Title: SPRED3 Sprouty-related, EVH1 domain-containing protein 3, Homo sapiens

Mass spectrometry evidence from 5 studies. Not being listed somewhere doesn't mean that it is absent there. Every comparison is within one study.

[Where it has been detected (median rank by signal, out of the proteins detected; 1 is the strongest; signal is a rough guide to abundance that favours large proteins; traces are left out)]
  bronchial epithelial cells | no. 1400 of 3700 (1 study)
  iPSC-derived dopaminergic neurons | no. 4800 of 8800 (1 study)

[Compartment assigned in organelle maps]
  plasma membrane | iNeurons

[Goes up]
  Inflachromene (5 days) vs untreated [proliferative early-passage human IMR90 lung fibroblasts]: quantified only in Inflachromene (n=3)
  differentiated vs undifferentiated, wild type [human SH-SY5Y neuroblastoma cells]: quantified only in Diff WT (n=3)